## Saccharomyces cerevisiae STE12 (Protein STE12)

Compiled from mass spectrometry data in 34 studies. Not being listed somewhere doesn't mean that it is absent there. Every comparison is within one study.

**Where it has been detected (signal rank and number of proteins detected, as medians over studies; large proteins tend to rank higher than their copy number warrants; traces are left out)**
• cultured cells  #2100 of 3800 (25 studies, middle half 1900 to 2400)

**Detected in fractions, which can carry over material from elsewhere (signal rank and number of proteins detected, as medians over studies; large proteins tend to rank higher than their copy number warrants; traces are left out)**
• cultured cells, chromatin  #640 of 4300 (2 studies, 600 to 680)

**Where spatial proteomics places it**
• nucleus  yeast cells

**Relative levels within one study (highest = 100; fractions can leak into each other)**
• fractions of cultured cells: whole 100, crude membranes 73, carbonate-washed membranes 61, ER membranes, Rtn1 immunoisolation 40

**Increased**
• pho81 deletion vs wild type, both under phosphate starvation, in Saccharomyces cerevisiae W303-derived yeast cells: 1.6× (n=3)

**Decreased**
• tunicamycin (4 h) vs untreated, in wild-type Saccharomyces cerevisiae cells grown in SCD medium: 1.7× (n=4)
• rpn4 deletion vs wild type, both untreated, in wild-type Saccharomyces cerevisiae cells grown in SCD medium: 1.8× (n=4)
• 46 °C for 30 min vs 25 °C, in soluble fraction of Saccharomyces cerevisiae cultures: quantified only in 25 °C (n=3)
• Zeocin vs untreated, in wild-type cells, in chromatin fraction of alpha-factor G1-arrested Saccharomyces cerevisiae cells: 1.9× (n=3)
• 42 °C for 60 min vs 25 °C, Hsf1-depleted Msn2/4-deleted cells, in Saccharomyces cerevisiae cells: quantified only in Mutant soluble 25C (n=3)

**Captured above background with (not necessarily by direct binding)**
• eGFP-Atg8 pull-down (wild-type Ede1) vs untagged control, in anti-GFP pull-downs from rapamycin-treated Saccharomyces cerevisiae cells: 3.4× (n=4)
• eGFP-Atg8 pull-down (Ede1 AIM mutant) vs untagged control, in anti-GFP pull-downs from rapamycin-treated Saccharomyces cerevisiae cells: 3.5× (n=4)

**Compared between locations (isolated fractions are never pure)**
• Rtn1-isolated ER membranes vs whole cell lysate, in Saccharomyces cerevisiae cells expressing Rtn1 bait grown in SCD complete medium: 1.4× lower (n=3)

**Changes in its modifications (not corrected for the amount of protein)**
• S226 phosphorylation (P13574): nocodazole mitotic arrest (90 min) vs early S-phase (30 min) after release from G1, in W303 Saccharomyces cerevisiae cells synchronized in G1 with alpha factor and released: 1.3× lower (n=3)
• S226 phosphorylation (P13574): heat shock vs exponential growth, both untreated, in Saccharomyces cerevisiae cells grown in SD medium: 3.2× higher (n=3)
• S226 phosphorylation (P13574): starvation vs exponential growth, in Saccharomyces cerevisiae BY4741 cells: 3.3× lower (n=2)
• S391 phosphorylation (P13574): nitrogen starvation vs exponential growth, wild type, in Saccharomyces cerevisiae wild-type cells grown in synthetic dextrose complete medium: 2.1× higher (n=6)
• S400 phosphorylation (P13574): heat shock vs exponential growth, both untreated, in Saccharomyces cerevisiae cells grown in SD medium: 4.2× lower (n=3)
• S400 phosphorylation (P13574): starvation vs exponential growth, in Saccharomyces cerevisiae BY4741 cells: 16× lower (n=2)